Title: glgE – Alpha-1,4-glucan:maltose-1-phosphate maltosyltransferase, Pseudomonas putida

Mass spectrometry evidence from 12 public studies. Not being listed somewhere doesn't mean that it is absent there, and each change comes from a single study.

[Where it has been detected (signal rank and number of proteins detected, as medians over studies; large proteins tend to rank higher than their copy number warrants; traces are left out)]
- cultured cells [no. 960 of 2100 (11 studies, middle half 620 to 1100)]

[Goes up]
- fleQ deletion vs parent strain [engineered Pseudomonas putida KT2440 strain 2162 cells]: 2.2-fold (n=4)
- acetate vs glucose as carbon source [Pseudomonas putida KT2440 wild-type strain cultures]: 39-fold (n=3)
- 2 g/L isoprenol vs glucose [Pseudomonas putida KT2440 wild-type cells carrying plasmid pTE518]: 1.8-fold (n=2)
- 24 h vs 8 h in deepwell plates [Pseudomonas putida KT2440 engineered strain 2595]: 2.1-fold (n=3)
- 48 h vs 8 h in deepwell plates [Pseudomonas putida KT2440 engineered strain 2595]: 2.4-fold (n=3)
- 48 h vs 8 h in tubes [Pseudomonas putida KT2440 engineered strain 2595]: 1.8-fold (n=3)
- acetate vs glucose as sole carbon source [rhamnolipid-producing Pseudomonas putida JAG1 (KT2440 derivative) cells grown in M9 mineral medium]: 1.5-fold (n=5)

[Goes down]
- L-malate added to D-alanine vs D-alanine alone [engineered Pseudomonas putida KT2440 strain grown in M9 minimal medium]: 2.7-fold (n=3)
- p-coumarate added to D-alanine and L-malate vs D-alanine and L-malate alone [engineered Pseudomonas putida KT2440 strain grown in M9 minimal medium]: 1.7-fold (n=3)
- gacA E197K and fabB L77P double mutant vs parental strain, both grown in 100 mM acetate [genome-reduced Pseudomonas putida KT2440 SEM1.4 cells grown on acetate minimal medium]: quantified only in Parental (n=4)